Title: Acetyl-coenzyme A carboxylase carboxyl transferase subunit beta (accD), Pseudomonas putida

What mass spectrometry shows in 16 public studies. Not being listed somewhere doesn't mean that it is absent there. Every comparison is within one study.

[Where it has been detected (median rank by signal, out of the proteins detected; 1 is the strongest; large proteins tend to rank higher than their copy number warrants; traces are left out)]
• cultured cells: #290 of 2000 (16 studies, middle half 260 to 320)

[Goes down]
• CRISPRi PP_0368+PP_0812+PP_0815+PP_2136 vs control strain, in Pseudomonas putida KT2440 CRISPRi strains engineered for isoprenol production: 1.6× (n=3)
• CRISPRi PP_0751+PP_2136 vs control strain, in Pseudomonas putida KT2440 CRISPRi strains engineered for isoprenol production: 1.8× (n=3)
• CRISPRi PP_0812+PP_0815+PP_2136 vs control strain, in Pseudomonas putida KT2440 CRISPRi strains engineered for isoprenol production: 2× (n=3)
• CRISPRi PP_0812+PP_2136 vs control strain, in Pseudomonas putida KT2440 CRISPRi strains engineered for isoprenol production: 1.7× (n=3)